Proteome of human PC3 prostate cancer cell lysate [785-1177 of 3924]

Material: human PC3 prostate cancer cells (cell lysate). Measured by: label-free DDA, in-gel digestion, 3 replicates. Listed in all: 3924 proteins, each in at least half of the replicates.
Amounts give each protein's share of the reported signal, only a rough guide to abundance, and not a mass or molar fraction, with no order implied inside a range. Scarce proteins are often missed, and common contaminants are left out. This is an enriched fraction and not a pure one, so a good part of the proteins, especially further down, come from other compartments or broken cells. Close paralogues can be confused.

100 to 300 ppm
Gene name,Protein name,Known location
ABCC1,Multidrug resistance-associated protein 1,cell membrane and basolateral cell membrane
ABCF1,ATP-binding cassette sub-family F member 1,cytoplasm and nucleus
ADGRE5,Adhesion G protein-coupled receptor E5,cell membrane and secreted
ADPRS,ADP-ribosylhydrolase ARH3,nucleus and cytoplasm
AIMP1,Aminoacyl tRNA synthase complex-interacting multifunctional protein 1,nucleus and cytoplasm
ALDH7A1,Alpha-aminoadipic semialdehyde dehydrogenase,cytoplasm and cytosol
ANO10,Anoctamin-10,cell membrane
AOC1,Diamine oxidase [copper-containing],secreted and extracellular space
AP3B1,AP-3 complex subunit beta-1,cytoplasmic vesicle and clathrin-coated vesicle membrane
ATP1B1,Sodium/potassium-transporting ATPase subunit beta-1,cell membrane and apical cell membrane
ATP2B1,Plasma membrane calcium-transporting ATPase 1,cell membrane and basolateral cell membrane
ATP5F1C,"ATP synthase F(1) complex subunit gamma, mitochondrial",mitochondrion
ATP6V1B2,"V-type proton ATPase subunit B, brain isoform",apical cell membrane and melanosome
BLVRB,Flavin reductase (NADPH),cytoplasm
CD151,CD151 antigen,cell membrane
CDC37,Hsp90 co-chaperone Cdc37,cytoplasm
CHORDC1,Cysteine and histidine-rich domain-containing protein 1,
CLCN7,H(+)/Cl(-) exchange transporter 7,lysosome
CNDP2,Cytosolic non-specific dipeptidase,cytoplasm
COTL1,Coactosin-like protein,cytoplasm and cytoskeleton
CPSF1,Cleavage and polyadenylation specificity factor subunit 1,nucleus and nucleoplasm
DDX27,Probable ATP-dependent RNA helicase DDX27,nucleus and nucleolus
DGAT1,Diacylglycerol O-acyltransferase 1,endoplasmic reticulum
DIAPH1,Protein diaphanous homolog 1,cell membrane and cell projection
DTYMK,Thymidylate kinase,
EEF1B2,Elongation factor 1-beta,
EEF1D,Elongation factor 1-delta,nucleus
EIF2S2,Eukaryotic translation initiation factor 2 subunit 2,cytoplasm and cytosol
EIF3F,Eukaryotic translation initiation factor 3 subunit F,cytoplasm
ELP1,Elongator complex protein 1,cytoplasm and nucleus
ERGIC1,Endoplasmic reticulum-Golgi intermediate compartment protein 1,endoplasmic reticulum and Golgi
ETFA,"Electron transfer flavoprotein subunit alpha, mitochondrial",mitochondrion
ETFB,Electron transfer flavoprotein subunit beta,mitochondrion
FAF2,FAS-associated factor 2,cytoplasm and lipid droplet
FAT1,Protocadherin Fat 1,cell membrane and nucleus
FKBP9,Peptidyl-prolyl cis-trans isomerase FKBP9,endoplasmic reticulum
FLII,Protein flightless-1 homolog,nucleus and cytoplasm
FTH1,Ferritin heavy chain,cytoplasm and lysosome
GALNT2,Polypeptide N-acetylgalactosaminyltransferase 2,Golgi and secreted
GBA1,Lysosomal acid glucosylceramidase,lysosome
GBF1,Golgi-specific brefeldin A-resistance guanine nucleotide exchange factor 1,Golgi and endoplasmic reticulum
GEMIN5,Gem-associated protein 5,nucleus and nucleoplasm
GLRX3,Glutaredoxin-3,cytoplasm and cytosol
GLUD1,"Glutamate dehydrogenase 1, mitochondrial",mitochondrion and endoplasmic reticulum
GRB2,Growth factor receptor-bound protein 2,nucleus and cytoplasm
GSN,Gelsolin,cytoplasm and cytoskeleton
GSS,Glutathione synthetase,
HCFC1,Host cell factor 1,cytoplasm and nucleus
HEXB,Beta-hexosaminidase subunit beta,lysosome and cytoplasmic vesicle
HNRNPC,Heterogeneous nuclear ribonucleoproteins C1/C2,nucleus
HSPE1,"10 kDa heat shock protein, mitochondrial",mitochondrion
IGSF8,Immunoglobulin superfamily member 8,cell membrane
IPO4,Importin-4,cytoplasm and nucleus
ITPR3,"Inositol 1,4,5-trisphosphate-gated calcium channel ITPR3",endoplasmic reticulum and cytoplasmic vesicle
KDM1A,Lysine-specific histone demethylase 1A,nucleus and chromosome
KRT7,"Keratin, type II cytoskeletal 7",cytoplasm
L3HYPDH,Trans-3-hydroxy-L-proline dehydratase,
LDLR,Low-density lipoprotein receptor,cell membrane and membrane
LSS,Lanosterol synthase,endoplasmic reticulum
MAPRE1,Microtubule-associated protein RP/EB family member 1,cytoplasm and cytoskeleton
MAT2A,S-adenosylmethionine synthase isoform type-2,
MCM3,DNA replication licensing factor MCM3,nucleus and chromosome
MCM7,DNA replication licensing factor MCM7,nucleus and chromosome
MLEC,Malectin,endoplasmic reticulum
MME,Neprilysin,cell membrane
MTCH2,Mitochondrial carrier homolog 2,mitochondrion
MYG1,MYG1 exonuclease,nucleus and nucleoplasm
NADK2,"NAD kinase 2, mitochondrial",mitochondrion
NAT10,RNA cytidine acetyltransferase,nucleus and nucleolus
NCAM2,Neural cell adhesion molecule 2,cell membrane
NDC1,Nucleoporin NDC1,nucleus and nuclear pore complex
NIT2,Omega-amidase NIT2,cytoplasm
NOL6,Nucleolar protein 6,nucleus and nucleolus
NOP56,Nucleolar protein 56,nucleus and nucleolus
NOP58,Nucleolar protein 58,nucleus and nucleolus
NT5E,5'-nucleotidase,cell membrane
NUDT21,Cleavage and polyadenylation specificity factor subunit 5,nucleus and cytoplasm
NUP160,Nuclear pore complex protein Nup160,nucleus and nuclear pore complex
NUP98,Nuclear pore complex protein Nup98-Nup96,nucleus and nuclear pore complex
OGT,UDP-N-acetylglucosamine--peptide N-acetylglucosaminyltransferase 110 kDa subunit,nucleus and cytoplasm
PC,"Pyruvate carboxylase, mitochondrial",mitochondrion
PCBP1,Poly(rC)-binding protein 1,nucleus and cytoplasm
PODXL,Podocalyxin,apical cell membrane and cell projection
POFUT1,GDP-fucose protein O-fucosyltransferase 1,endoplasmic reticulum
PPIF,"Peptidyl-prolyl cis-trans isomerase F, mitochondrial",mitochondrion
PPP2CA,Serine/threonine-protein phosphatase 2A catalytic subunit alpha isoform,cytoplasm and nucleus
PPP2R2A,Serine/threonine-protein phosphatase 2A 55 kDa regulatory subunit B alpha isoform,
PRKAA1,5'-AMP-activated protein kinase catalytic subunit alpha-1,cytoplasm and nucleus
PRPF40A,Pre-mRNA-processing factor 40 homolog A,nucleus
PSMC6,26S proteasome regulatory subunit 10B,cytoplasm and nucleus
PSMD12,26S proteasome non-ATPase regulatory subunit 12,
PSMD8,26S proteasome non-ATPase regulatory subunit 8,
PSME1,Proteasome activator complex subunit 1,
PSME4,Proteasome activator complex subunit 4,cytoplasm and cytosol
PUF60,Poly(U)-binding-splicing factor PUF60,nucleus
PWP2,Periodic tryptophan protein 2 homolog,nucleus and nucleolus
RDH11,Retinol dehydrogenase 11,endoplasmic reticulum
RPL13A,Large ribosomal subunit protein uL13,cytoplasm
RPL14,Large ribosomal subunit protein eL14,cytoplasm
RPL18A,Large ribosomal subunit protein eL20,cytoplasm
RPL22,Large ribosomal subunit protein eL22,cytoplasm
RPL30,Large ribosomal subunit protein eL30,cytoplasm
RPS20,Small ribosomal subunit protein uS10,cytoplasm
RRM1,Ribonucleoside-diphosphate reductase large subunit,cytoplasm
SEPTIN9,Septin-9,cytoplasm and cytoskeleton
SET,Protein SET,cytoplasm and cytosol
SFXN1,Sideroflexin-1,mitochondrion
SLC25A11,Mitochondrial 2-oxoglutarate/malate carrier protein,mitochondrion
SLC25A12,"Electrogenic aspartate/glutamate antiporter SLC25A12, mitochondrial",mitochondrion
SLC35F2,Solute carrier family 35 member F2,membrane
SLC39A14,Metal cation symporter ZIP14,cell membrane and apical cell membrane
SMARCA5,SWI/SNF-related matrix-associated actin-dependent regulator of chromatin subfamily A member 5,nucleus and chromosome
SNRPD1,Small nuclear ribonucleoprotein Sm D1,cytoplasm and cytosol
SOD2,"Superoxide dismutase [Mn], mitochondrial",mitochondrion
SPTLC1,Serine palmitoyltransferase 1,endoplasmic reticulum
THOP1,Thimet oligopeptidase,cytoplasm
TKFC,Triokinase/FMN cyclase,
TMEM109,Voltage-gated monoatomic cation channel TMEM109,nucleus and endoplasmic reticulum
TMEM165,Putative divalent cation/proton antiporter TMEM165,Golgi
TTLL12,Tubulin--tyrosine ligase-like protein 12,cytoplasm and midbody
TXNL1,Thioredoxin-like protein 1,cytoplasm and nucleus
U2AF2,Splicing factor U2AF 65 kDa subunit,nucleus
UBE2M,NEDD8-conjugating enzyme Ubc12,
USP15,Ubiquitin carboxyl-terminal hydrolase 15,cytoplasm and nucleus
VPS13A,Intermembrane lipid transfer protein VPS13A,mitochondrion and endoplasmic reticulum
VPS4B,Vacuolar protein sorting-associated protein 4B,late endosome membrane
WFS1,Wolframin,endoplasmic reticulum and cytoplasmic vesicle
YIPF6,Protein YIPF6,Golgi

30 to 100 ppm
Gene,Protein,Known location
ABCB6,ATP-binding cassette sub-family B member 6,cell membrane and mitochondrion
ABHD14B,Putative protein-lysine deacylase ABHD14B,cytoplasm and nucleus
ACBD3,Golgi resident protein GCP60,Golgi and mitochondrion
ACOX1,Peroxisomal acyl-coenzyme A oxidase 1,peroxisome
ACP3,Prostatic acid phosphatase,secreted and cell membrane
ACSL1,Long-chain-fatty-acid--CoA ligase 1,mitochondrion and peroxisome
ACSL4,Long-chain-fatty-acid--CoA ligase 4,mitochondrion and peroxisome
AFG3L2,Mitochondrial inner membrane m-AAA protease component AFG3L2,mitochondrion
AGK,"Acylglycerol kinase, mitochondrial",mitochondrion
AGPS,"Alkyldihydroxyacetonephosphate synthase, peroxisomal",peroxisome
AHCYL1,S-adenosylhomocysteine hydrolase-like protein 1,endoplasmic reticulum and cytoplasm
AHNAK,Neuroblast differentiation-associated protein AHNAK,nucleus
AKR1A1,Aldo-keto reductase family 1 member A1,cytoplasm and cytosol
ALDH3A2,Aldehyde dehydrogenase family 3 member A2,microsome membrane and endoplasmic reticulum
ALG3,"Dol-P-Man:Man(5)GlcNAc(2)-PP-Dol alpha-1,3-mannosyltransferase",endoplasmic reticulum
AMPD2,AMP deaminase 2,
ANK3,Ankyrin-3,cytoplasm and cytoskeleton
ANKFY1,Rabankyrin-5,cytoplasm and endosome membrane
ANP32A,Acidic leucine-rich nuclear phosphoprotein 32 family member A,nucleus and cytoplasm
AP1M1,AP-1 complex subunit mu-1,Golgi and cytoplasmic vesicle
ARHGEF2,Rho guanine nucleotide exchange factor 2,cytoplasm and cytoskeleton
ARL8B,ADP-ribosylation factor-like protein 8B,late endosome membrane and lysosome
ARRDC1,Arrestin domain-containing protein 1,cell membrane
ATG7,Ubiquitin-like modifier-activating enzyme ATG7,cytoplasm and preautophagosomal structure
ATP1A3,Sodium/potassium-transporting ATPase subunit alpha-3,cell membrane
ATP5PB,"ATP synthase peripheral stalk subunit b, mitochondrial",mitochondrion
BCAP31,B-cell receptor-associated protein 31,endoplasmic reticulum
BOP1,Ribosome biogenesis protein BOP1,nucleus and nucleolus
BPNT1,"3'(2'),5'-bisphosphate nucleotidase 1",
BROX,BRO1 domain-containing protein BROX,nucleus
BUB3,Mitotic checkpoint protein BUB3,nucleus and chromosome
C1QBP,"Complement component 1 Q subcomponent-binding protein, mitochondrial",mitochondrion and nucleus
CAMK2G,Calcium/calmodulin-dependent protein kinase type II subunit gamma,sarcoplasmic reticulum membrane
CASK,Peripheral plasma membrane protein CASK,nucleus and cytoplasm
CD55,Complement decay-accelerating factor,cell membrane and secreted
CD9,CD9 antigen,cell membrane and membrane
CDC42,Cell division control protein 42 homolog,cell membrane and cytoplasm
CFL2,Cofilin-2,nucleus and cytoplasm
CHD4,Chromodomain-helicase-DNA-binding protein 4,nucleus and cytoplasm
CHDH,"Choline dehydrogenase, mitochondrial",mitochondrion
CHUK,Inhibitor of nuclear factor kappa-B kinase subunit alpha,cytoplasm and nucleus
CKAP5,Cytoskeleton-associated protein 5,cytoplasm and cytoskeleton
CLGN,Calmegin,endoplasmic reticulum
CLIC4,Chloride intracellular channel protein 4,cytoplasm and cytoskeleton
CLIP1,CAP-Gly domain-containing linker protein 1,cytoplasm and cytoskeleton
CMBL,Carboxymethylenebutenolidase homolog,cytoplasm and cytosol
CMTR1,Cap-specific mRNA (nucleoside-2'-O-)-methyltransferase 1,nucleus
COL6A2,Collagen alpha-2(VI) chain,secreted and extracellular space
COPE,Coatomer subunit epsilon,cytoplasm and Golgi
COPS4,COP9 signalosome complex subunit 4,cytoplasm and nucleus
COX4I1,"Cytochrome c oxidase subunit 4 isoform 1, mitochondrial",mitochondrion
CRABP2,Cellular retinoic acid-binding protein 2,cytoplasm and endoplasmic reticulum
CRYZ,Quinone oxidoreductase,cytoplasm
CSRP1,Cysteine and glycine-rich protein 1,nucleus
CTBP1,C-terminal-binding protein 1,cytoplasm and nucleus
CTNND1,Catenin delta-1,cell junction and adherens junction
CUL3,Cullin-3,nucleus and Golgi
CUL5,Cullin-5,nucleus
CYRIB,CYFIP-related Rac1 interactor B,membrane and mitochondrion
DAD1,Dolichyl-diphosphooligosaccharide--protein glycosyltransferase subunit DAD1,endoplasmic reticulum
DDX18,ATP-dependent RNA helicase DDX18,nucleus and nucleolus
DDX23,Probable ATP-dependent RNA helicase DDX23,nucleus and chromosome
DDX42,ATP-dependent RNA helicase DDX42,cytoplasm and nucleus
DDX46,Probable ATP-dependent RNA helicase DDX46,nucleus and cajal body
DHCR24,Delta(24)-sterol reductase,endoplasmic reticulum and Golgi
DHPS,Deoxyhypusine synthase,
DHX30,ATP-dependent RNA helicase DHX30,cytoplasm and mitochondrion
DKC1,H/ACA ribonucleoprotein complex subunit DKC1,nucleus and nucleolus
DNAJB1,DnaJ homolog subfamily B member 1,cytoplasm and nucleus
DNAJB11,DnaJ homolog subfamily B member 11,endoplasmic reticulum
DNAJC10,DnaJ homolog subfamily C member 10,endoplasmic reticulum
DNAJC11,DnaJ homolog subfamily C member 11,mitochondrion
DNM1L,Dynamin-1-like protein,cytoplasm and cytosol
DNPEP,Aspartyl aminopeptidase,cytoplasm
DPYSL3,Dihydropyrimidinase-related protein 3,cytoplasm and cell projection
DRG1,Developmentally-regulated GTP-binding protein 1,nucleus and cytoplasm
DSTN,Destrin,
ECE1,Endothelin-converting enzyme 1,cell membrane
ECHS1,"Enoyl-CoA hydratase, mitochondrial",mitochondrion
ECPAS,Proteasome adapter and scaffold protein ECM29,endoplasmic reticulum and endosome
EFHD2,EF-hand domain-containing protein D2,membrane raft
EIF3M,Eukaryotic translation initiation factor 3 subunit M,cytoplasm
EIF4G2,Eukaryotic translation initiation factor 4 gamma 2,
EIF5,Eukaryotic translation initiation factor 5,cytoplasm
ELOB,Elongin-B,nucleus
EMC7,Endoplasmic reticulum membrane protein complex subunit 7,endoplasmic reticulum
ESYT2,Extended synaptotagmin-2,cell membrane and endoplasmic reticulum
FAM162A,Protein FAM162A,mitochondrion
FARSA,Phenylalanine--tRNA ligase alpha subunit,cytoplasm
FDPS,Farnesyl pyrophosphate synthase,cytoplasm
FDXR,"NADPH:adrenodoxin oxidoreductase, mitochondrial",mitochondrion
FUS,RNA-binding protein FUS,nucleus
GAA,Lysosomal alpha-glucosidase,lysosome
GGCT,Gamma-glutamylcyclotransferase,
GGH,Gamma-glutamyl hydrolase,secreted and extracellular space
GLOD4,Glyoxalase domain-containing protein 4,mitochondrion
GMDS,"GDP-mannose 4,6 dehydratase",
GMFB,Glia maturation factor beta,
GNB1,Guanine nucleotide-binding protein G(I)/G(S)/G(T) subunit beta-1,
GRPEL1,"GrpE protein homolog 1, mitochondrial",mitochondrion
GRSF1,G-rich sequence factor 1,mitochondrion and cytoplasm
GTF2I,General transcription factor II-I,cytoplasm and nucleus
GTPBP4,GTP-binding protein 4,nucleus and nucleolus
H2AZ1,Histone H2A.Z,nucleus and chromosome
HACD2,Very-long-chain (3R)-3-hydroxyacyl-CoA dehydratase 2,endoplasmic reticulum
HECTD1,E3 ubiquitin-protein ligase HECTD1,
HIF1AN,Hypoxia-inducible factor 1-alpha inhibitor,nucleus and cytoplasm
HIP1R,Huntingtin-interacting protein 1-related protein,cytoplasm and perinuclear region
HNRNPM,Heterogeneous nuclear ribonucleoprotein M,nucleus and nucleolus
HNRNPUL1,Heterogeneous nuclear ribonucleoprotein U-like protein 1,nucleus
HSD17B12,Very-long-chain 3-oxoacyl-CoA reductase,endoplasmic reticulum
HSPA4L,Heat shock 70 kDa protein 4L,cytoplasm and nucleus
IMPA1,Inositol monophosphatase 1,cytoplasm
IPO9,Importin-9,cytoplasm and nucleus
KHSRP,Far upstream element-binding protein 2,nucleus and cytoplasm
KPNA3,Importin subunit alpha-4,cytoplasm and nucleus
LAMB3,Laminin subunit beta-3,secreted and extracellular space
LMNB2,Lamin-B2,nucleus
MANF,Mesencephalic astrocyte-derived neurotrophic factor,secreted and endoplasmic reticulum
MAOA,Amine oxidase [flavin-containing] A,mitochondrion
MAP4K4,Mitogen-activated protein kinase kinase kinase kinase 4,cytoplasm
MAPK1,Mitogen-activated protein kinase 1,cytoplasm and cytoskeleton
MAPK14,Mitogen-activated protein kinase 14,cytoplasm and nucleus
MATR3,Matrin-3,nucleus
MCM4,DNA replication licensing factor MCM4,nucleus and chromosome
MCM6,DNA replication licensing factor MCM6,nucleus and chromosome
MCTS1,Malignant T-cell-amplified sequence 1,cytoplasm
METAP2,Methionine aminopeptidase 2,cytoplasm
MGST1,Microsomal glutathione S-transferase 1,endoplasmic reticulum and mitochondrion
MGST3,"Glutathione S-transferase 3, mitochondrial",mitochondrion
MPDU1,Mannose-P-dolichol utilization defect 1 protein,membrane
MRPL37,Large ribosomal subunit protein mL37,mitochondrion
MRPL43,Large ribosomal subunit protein mL43,mitochondrion
MRPS27,Small ribosomal subunit protein mS27,cytoplasm and mitochondrion
MSH2,DNA mismatch repair protein Msh2,nucleus and chromosome
MTA2,Metastasis-associated protein MTA2,nucleus
MTREX,Exosome RNA helicase MTR4,nucleus and nucleoplasm
MYL6,Myosin light polypeptide 6,
MYO1E,Unconventional myosin-Ie,cytoplasm and cytoskeleton
NAE1,NEDD8-activating enzyme E1 regulatory subunit,cell membrane
NANS,N-acetylneuraminate-9-phosphate synthase,
NCBP1,Nuclear cap-binding protein subunit 1,nucleus and cytoplasm
NFKB2,Nuclear factor NF-kappa-B p100 subunit,nucleus and cytoplasm
NHLRC2,NHL repeat-containing protein 2,cytoplasm and cytosol
NOP2,28S rRNA (cytosine(4447)-C(5))-methyltransferase,nucleus and nucleolus
NQO1,NAD(P)H dehydrogenase [quinone] 1,cytoplasm and cytosol
NRBP1,Nuclear receptor-binding protein,cytoplasm and cell cortex
NSFL1C,NSFL1 cofactor p47,nucleus and Golgi
NSUN2,RNA cytosine C(5)-methyltransferase NSUN2,nucleus and nucleolus
NUDCD1,NudC domain-containing protein 1,cytoplasm and nucleus
NUDT5,ADP-sugar pyrophosphatase,nucleus
NUDT9,"ADP-ribose pyrophosphatase, mitochondrial",mitochondrion
NUP107,Nuclear pore complex protein Nup107,nucleus and nuclear pore complex
OSBPL8,Oxysterol-binding protein-related protein 8,endoplasmic reticulum and nucleus
PAIP1,Polyadenylate-binding protein-interacting protein 1,cytoplasm
PCK2,"Phosphoenolpyruvate carboxykinase [GTP], mitochondrial",mitochondrion
PCMT1,Protein-L-isoaspartate(D-aspartate) O-methyltransferase,cytoplasm and cytosol
PDCD6,Programmed cell death protein 6,endoplasmic reticulum and cytoplasmic vesicle
PDE12,"2',5'-phosphodiesterase 12",mitochondrion
PDHA1,"Pyruvate dehydrogenase E1 component subunit alpha, somatic form, mitochondrial",mitochondrion
PDHB,"Pyruvate dehydrogenase E1 component subunit beta, mitochondrial",mitochondrion
PDIA5,Protein disulfide-isomerase A5,endoplasmic reticulum
PFN2,Profilin-2,cytoplasm and cytoskeleton
PGRMC2,Membrane-associated progesterone receptor component 2,membrane and nucleus
PIGT,GPI-anchor transamidase component PIGT,endoplasmic reticulum
PITPNB,Phosphatidylinositol transfer protein beta isoform,Golgi and endoplasmic reticulum
PLAA,Phospholipase A-2-activating protein,nucleus and cytoplasm
PLIN3,Perilipin-3,lipid droplet and endosome membrane
POLD1,DNA polymerase delta catalytic subunit,nucleus
POLR2B,DNA-directed RNA polymerase II subunit RPB2,nucleus
PPA2,"Inorganic pyrophosphatase 2, mitochondrial",mitochondrion
PPP4R3A,Serine/threonine-protein phosphatase 4 regulatory subunit 3A,cytoplasm and cytoskeleton
PREPL,Prolyl endopeptidase-like,cytoplasm and cytosol
PRKACB,cAMP-dependent protein kinase catalytic subunit beta,cytoplasm and cell membrane
PRKAG1,5'-AMP-activated protein kinase subunit gamma-1,
PRKAR2A,cAMP-dependent protein kinase type II-alpha regulatory subunit,cytoplasm and cell membrane
PRPF6,Pre-mRNA-processing factor 6,nucleus and nucleoplasm
PRPS1,Ribose-phosphate pyrophosphokinase 1,
PSMB3,Proteasome subunit beta type-3,cytoplasm and nucleus
PSMB4,Proteasome subunit beta type-4,cytoplasm and nucleus
PSMD14,26S proteasome non-ATPase regulatory subunit 14,
PSME2,Proteasome activator complex subunit 2,
PSPH,Phosphoserine phosphatase,cytoplasm and cytosol
PTCD3,Small ribosomal subunit protein mS39,mitochondrion
PTGFRN,Prostaglandin F2 receptor negative regulator,endoplasmic reticulum and Golgi
PTPA,Serine/threonine-protein phosphatase 2A activator,cytoplasm and nucleus
PTPN1,Tyrosine-protein phosphatase non-receptor type 1,endoplasmic reticulum
PUM1,Pumilio homolog 1,cytoplasm and p-body
QSOX1,Sulfhydryl oxidase 1,Golgi and secreted
RAB21,Ras-related protein Rab-21,endoplasmic reticulum and Golgi
RAB2A,Ras-related protein Rab-2A,endoplasmic reticulum and melanosome
RAB3D,Ras-related protein Rab-3D,cell membrane
RAD23B,UV excision repair protein RAD23 homolog B,nucleus and cytoplasm
RANGAP1,Ran GTPase-activating protein 1,cytoplasm and nucleus
RBM14,RNA-binding protein 14,nucleus and nucleolus
RCC2,Protein RCC2,nucleus and nucleolus
RO60,RNA-binding protein RO60,cytoplasm
RPL21,Large ribosomal subunit protein eL21,cytoplasm and cytosol
RPL35,Large ribosomal subunit protein uL29,cytoplasm
RPL8,Large ribosomal subunit protein uL2,cytoplasm
RPS12,Small ribosomal subunit protein eS12,cytoplasm and nucleus
RPS23,Small ribosomal subunit protein uS12,cytoplasm and cytosol
RPS7,Small ribosomal subunit protein eS7,cytoplasm and cytoskeleton
RTCB,RNA-splicing ligase RtcB homolog,nucleus and cytoplasm
RTF1,RNA polymerase-associated protein RTF1 homolog,nucleus and nucleoplasm
S100A9,Protein S100-A9,secreted and cytoplasm
SAMHD1,Deoxynucleoside triphosphate triphosphohydrolase SAMHD1,nucleus and chromosome
SAMM50,Sorting and assembly machinery component 50 homolog,mitochondrion and cytoplasm
SCAMP4,Secretory carrier-associated membrane protein 4,membrane
SCCPDH,Saccharopine dehydrogenase-like oxidoreductase,
SEC24D,Protein transport protein Sec24D,cytoplasmic vesicle and copii-coated vesicle membrane
SERPINH1,Serpin H1,endoplasmic reticulum
SF3A1,Splicing factor 3A subunit 1,nucleus
SGPL1,Sphingosine-1-phosphate lyase 1,endoplasmic reticulum
SKIC3,Superkiller complex protein 3,cytoplasm and nucleus
SLC2A1,"Solute carrier family 2, facilitated glucose transporter member 1",cell membrane and melanosome
SLC38A2,Sodium-coupled neutral amino acid symporter 2,cell membrane
SLC7A5,Large neutral amino acids transporter small subunit 1,apical cell membrane and cell membrane
SNRPD2,Small nuclear ribonucleoprotein Sm D2,cytoplasm and cytosol
SNRPD3,Small nuclear ribonucleoprotein Sm D3,cytoplasm and cytosol
SNTB2,Beta-2-syntrophin,membrane and cytoplasmic vesicle
SNX6,Sorting nexin-6,early endosome and early endosome membrane
SPTBN2,"Spectrin beta chain, non-erythrocytic 2",cytoplasm and cytoskeleton
SPTLC2,Serine palmitoyltransferase 2,endoplasmic reticulum
SRM,Spermidine synthase,
SRP54,Signal recognition particle subunit SRP54,nucleus and cytoplasm
SRPRB,Signal recognition particle receptor subunit beta,endoplasmic reticulum
SRSF1,Serine/arginine-rich splicing factor 1,cytoplasm and nucleus
ST3GAL1,"CMP-N-acetylneuraminate-beta-galactosamide-alpha-2,3-sialyltransferase 1",Golgi and secreted
STAT2,Signal transducer and activator of transcription 2,cytoplasm and nucleus
STOML2,"Stomatin-like protein 2, mitochondrial",cell membrane and mitochondrion
SUCLG2,"Succinate--CoA ligase [GDP-forming] subunit beta, mitochondrial",mitochondrion
SUPV3L1,"ATP-dependent RNA helicase SUPV3L1, mitochondrial",nucleus and mitochondrion
SYNGR2,Synaptogyrin-2,cytoplasmic vesicle membrane and cytoplasmic vesicle
TARS2,"Threonine--tRNA ligase, mitochondrial",mitochondrion
TBC1D15,TBC1 domain family member 15,cytoplasm
TFG,Protein TFG,endoplasmic reticulum
TIMM44,Mitochondrial import inner membrane translocase subunit TIM44,mitochondrion
TIMP1,Metalloproteinase inhibitor 1,secreted
TM9SF2,Transmembrane 9 superfamily member 2,endosome membrane and Golgi
TMEM214,Transmembrane protein 214,endoplasmic reticulum
TMEM87A,Transmembrane protein 87A,cell membrane and Golgi
TMX1,Thioredoxin-related transmembrane protein 1,endoplasmic reticulum and mitochondrion
TMX2,Thioredoxin-related transmembrane protein 2,endoplasmic reticulum and mitochondrion
TMX3,Protein disulfide-isomerase TMX3,endoplasmic reticulum
TRIP13,Pachytene checkpoint protein 2 homolog,
TWF1,Twinfilin-1,cytoplasm and cytoskeleton
U2SURP,U2 snRNP-associated SURP motif-containing protein,nucleus
UBA2,SUMO-activating enzyme subunit 2,cytoplasm and nucleus
UBE2K,Ubiquitin-conjugating enzyme E2 K,cytoplasm
UBR5,E3 ubiquitin-protein ligase UBR5,nucleus and cytoplasm
UFL1,E3 UFM1-protein ligase 1,endoplasmic reticulum and cytoplasm
USP39,Ubiquitin carboxyl-terminal hydrolase 39,nucleus
UTP25,U3 small nucleolar RNA-associated protein 25 homolog,nucleus and nucleolus
UTRN,Utrophin,postsynaptic cell membrane and cytoplasm
VMP1,Vacuole membrane protein 1,endoplasmic reticulum and cell membrane
VPS16,Vacuolar protein sorting-associated protein 16 homolog,late endosome membrane and lysosome
VPS18,Vacuolar protein sorting-associated protein 18 homolog,late endosome membrane and lysosome
VPS8,Vacuolar protein sorting-associated protein 8 homolog,early endosome
WDHD1,WD repeat and HMG-box DNA-binding protein 1,nucleus and nucleoplasm
WDR3,WD repeat-containing protein 3,nucleus and nucleolus
WDR82,WD repeat-containing protein 82,nucleus and chromosome
XRN2,5'-3' exoribonuclease 2,nucleus and nucleolus
YKT6,Synaptobrevin homolog YKT6,cytoplasm and cytosol
YWHAH,14-3-3 protein eta,